**At3g26770 (Alcohol dehydrogenase-like protein) in Arabidopsis thaliana [AT3G26770]**

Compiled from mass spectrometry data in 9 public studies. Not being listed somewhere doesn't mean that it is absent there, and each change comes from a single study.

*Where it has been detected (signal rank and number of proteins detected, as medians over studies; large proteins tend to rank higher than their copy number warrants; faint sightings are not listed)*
  seed	#1100 of 7800 (1 study)
  cell suspension culture	#1200 of 4800 (1 study)
  dry seed	#1700 of 2800 (1 study)
  root	#3500 of 6600 (3 studies, 1700 to 5100)

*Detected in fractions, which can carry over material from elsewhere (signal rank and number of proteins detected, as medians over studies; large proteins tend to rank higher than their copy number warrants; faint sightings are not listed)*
  seed, polysomes	#1500 of 6400 (1 study)
  seed, monosomes	#1600 of 6300 (1 study)

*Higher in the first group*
  seeds of Arabidopsis thaliana accession Cvi-0 vs seeds of Arabidopsis thaliana accession Col-0 | Cvi-0 vs Col-0, imbibed seeds, monosomal fraction | 3.8× (n=3)
  seeds of Arabidopsis thaliana accession Cvi-0 vs seeds of Arabidopsis thaliana accession Col-0 | Cvi-0 vs Col-0, imbibed seeds, polysomal fraction | 4.1× (n=3)
  Arabidopsis thaliana Col-0 plants | nitrogen starvation vs control with nitrogen | 2.4× (n=4)
  Arabidopsis thaliana plants | nitrogen starvation vs control with nitrogen, in atg5 knockout | 2× (n=4)
  Arabidopsis thaliana plants | nitrogen starvation vs control with nitrogen, in atg8 nine-gene mutant | 2× (n=4)

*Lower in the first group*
  roots of 11-day-old Arabidopsis thaliana seedlings | 10 mM KNO3 vs 1 mM KNO3, in Col-0 wild type | 2× (n=4)
  seeds of Arabidopsis thaliana accession Col-0 | imbibed (48 h) vs freshly harvested seeds, polysomal fraction | 3.1× (n=3)
  whole seedlings of Arabidopsis thaliana Col-0 grown 3 days in the dark | 24 h white light vs 0 h (etiolated) | 1.7× (n=3)
  whole seedlings of Arabidopsis thaliana Col-0 grown 3 days in the dark | 72 h white light vs 0 h (etiolated) | 5.6× (n=3)
  whole seedlings of Arabidopsis thaliana Col-0 grown 3 days in the dark | 96 h white light vs 0 h (etiolated) | 7.9× (n=3)
  Arabidopsis thaliana cell suspension cultures | light-grown vs dark-grown | 2.4× (n=4)